Title: Vacuolar amino acid transporter 5 (AVT5) in Saccharomyces cerevisiae

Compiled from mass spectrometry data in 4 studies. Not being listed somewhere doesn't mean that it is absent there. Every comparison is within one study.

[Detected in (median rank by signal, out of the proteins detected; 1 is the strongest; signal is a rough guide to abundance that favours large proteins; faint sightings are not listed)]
- cultured cells	#2300 of 3600 (2 studies, 2000 to 2600)

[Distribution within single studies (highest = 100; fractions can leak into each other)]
- fractions of cultured cells: carbonate-washed membranes 100, ER membranes, Rtn1 immunoisolation 69, crude membranes 47, whole 14

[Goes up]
- vps1 deletion vs wild type [vacuoles isolated from Saccharomyces cerevisiae cells]: 3.8-fold (n=3)

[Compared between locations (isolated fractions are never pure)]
- Elo3-isolated ER membranes vs whole cell lysate [Saccharomyces cerevisiae cells expressing Elo3 bait grown in SCD complete medium]: 21-fold higher (n=3)
- Rtn1-isolated ER membranes vs whole cell lysate [Saccharomyces cerevisiae cells expressing Rtn1 bait grown in SCD complete medium]: 18-fold higher (n=3)